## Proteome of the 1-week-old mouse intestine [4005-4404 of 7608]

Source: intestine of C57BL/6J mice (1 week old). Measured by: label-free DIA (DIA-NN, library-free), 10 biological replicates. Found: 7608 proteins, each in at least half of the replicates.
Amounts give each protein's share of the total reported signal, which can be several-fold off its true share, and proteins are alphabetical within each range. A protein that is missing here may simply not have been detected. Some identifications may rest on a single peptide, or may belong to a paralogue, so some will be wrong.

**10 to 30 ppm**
A1cf
Abcd1
Abcf3
Abhd16a
Acad8
Acbd6
Acox3
Adipoq
Adnp
Adsl
Afap1l2
Afg3l1
Agpat2
Agt
Akap13
Akr1b10
Aldh5a1
Alg5
Alkbh3
Amfr
Ampd2
Anapc7
Ankrd54
Antxr2
Aplp2
Arap1
Arhgap10
Arhgef11
Arhgef17
Arhgef5
Arl2
Ascc2
Asns
Asrgl1
Atp13a1
Atp9a
Bag4
Baiap2
Baz1a
Becn1
Bend7
Bin3
Bloc1s5
Bpifa1
Brd7
Brd9
Brox
Btaf1
Ca13
Ca8
Capn8
Card19
Cbl
Ccdc93
Cd59a
Cdc34
Cdkn2c
Cdr2
Cep43
Cetn3
Chaf1a
Chka
Chlsn
Ckap5
Clec2d
Clpp
Clybl
Cmpk2
Cmtm6
Cnot1
Cnst
Cog2
Cog5
Cog7
Commd4
Comtd1
Cops7b
Cox20
Crat
Cript
Ctif
Cul2
Cyp4f16
Cyth1
Daam1
Dcun1d5
Dda1
Ddx20
Dennd1a
Dhrs7
Dido1
Dip2b
Dnase2
Dock1
Dock7
Dop1b
Dtna
Dtnbp1
Dtymk
Ebp
Eef2k
Eefsec
Egfr
Elf3
Emc1
Emc2
Entpd5
Erp27
Espl1
Exoc2
Exoc3l4
Exoc6
F3
Fam76b
Fech
Fermt1
Flrt3
Fmr1
Frem2
Fv4
Fzd7
Gab1
Gabpb1
Gatd1
Gdpd2
Gfm2
Gga3
Ggps1
Ghitm
Git2
Glis2
Gm10358
Gm55359
Gnaq
Gne
Gng4
Gnpnat1
Gp2
Gpc6
Gsk3b
Gstt1
Gtpbp1
Gucy1b1
Haao
Hao2
Hdac5
Hectd1
Hectd3
Hmbox1
Hnf4a
Hp
Hsd3b3
Hspbp1
Icoslg
Ifi47
Ift56
Igf2bp1
Igkv9-124
Iglv1
Ilkap
Inppl1
Ints12
Ints3
Irag1
Itih5
Itln1
Itpr1
Ivd
Jmjd1c
Jmy
Kctd12b
Kif1b
Kif21a
Klc3
Krt13
Lactb
Lao1
Lgalsl
Lingo2
Lipe
Llgl2
Llph
Lmcd1
Lpar1
Lrrc19
Lrrc57
Lsm2
Ltn1
Ltv1
Lyz1
Map1a
Map2k4
Mapk13
Mapk9
Mccc1
Mcpt2
Med29
Mgll
Mier1
Mndal
Mospd2
Mphosph6
Mrgbp
Mrpl1
Mrpl14
Mrps15
Mrps35
Mrps5
Mrto4
mt-Co3
Mtif3
Mtx2
Muc3
Mxra8
Nadsyn1
Ncf1
Ndufaf4
Nek9
Nelfe
Nemf
Ngfr
Nif3l1
Nmnat3
Nosip
Nrbf2
Nsmce2
Nt5e
Nudcd3
Nudt14
Nudt2
Nup107
Nup210
Nxf1
Oga
Ormdl2
Osbpl11
Osgep
Pacs1
Parp14
Pax7
Pcnt
Pcp4l1
Pdcd2
Pdk3
Pdpr
Pds5a
Pfkfb4
Pfn2
Phc3
Phf3
Phldb2
Pigk
Pigx
Pik3c2a
Pik3c2g
Pld3
Plekhf2
Plpp3
Plrg1
Pofut2
Pola2
Pold3
Polr1g
Polr2b
Pou2f1
Ppp2r1b
Prkag1
Prkar2b
Prkg1
Prkg2
Prpf18
Prpf38a
Prpf38b
Prps1
Prrc2b
Prss32
Prune1
Ptgs1
Ptpn23
Ptpn6
Q9D937 (Uncharacterized protein C11orf98 homolog)
Rab25
Rab27a
Rala
Ralbp1
Rbbp6
Rbm15
Rhpn2
Rilpl1
Rilpl2
Rnf113a2
rp9
Rpa1
Rpap3
Rreb1
Satb1
Saysd1
Scamp4
Scn1b
Scn7a
Sco2
Scrn1
Sdc4
Sec24b
Selenop
Septin4
Serinc3
Sfrp1
Shpk
Sike1
Slc12a7
Slc39a10
Slc39a11
Slc40a1
Slc4a1ap
Slc4a7
Slc7a6os
Slc9a6
Smarcb1
Snx16
Snx27
Soat1
Sorbs3
Sort1
Sp1
Spast
Sppl2a
Sptb
Srp19
Srprb
Ss18
Ssna1
Ssr3
Stard10
Stat2
Stx16
Stx18
Stx5
Stxbp3
Sulf1
Sun2
Syne1
Tab1
Tanc1
Tbc1d10b
Tbl2
Tcn2
Tfcp2
Tgm3
Tha1
Thada
Ticam1
Tinag
Tm4sf20
Tmem230
Tmem254
Tmem30b
Tmem41a
Tmem87b
Tmlhe
Tmod1
Tmprss7
Tmsb4x
Tnpo2
Tp53bp2
Tpk1
Trappc5
Trim12c
Trim2
Trnt1
Tyms
Uba3
Uba6
Ubxn4
Uprt
Usf2
Usf3
Vip
Vps37b
Vps52
Vrk1
Vrk3
Vsig10
Vtn
Vwf
Wdhd1
Wdr33
Wdr37
Wfs1
Xpo7
Yme1l1
Zc2hc1c
Zcchc9
Zeb2
Zfhx4
Zfp91
Zfyve19
Zmynd8
Znf326
Zw10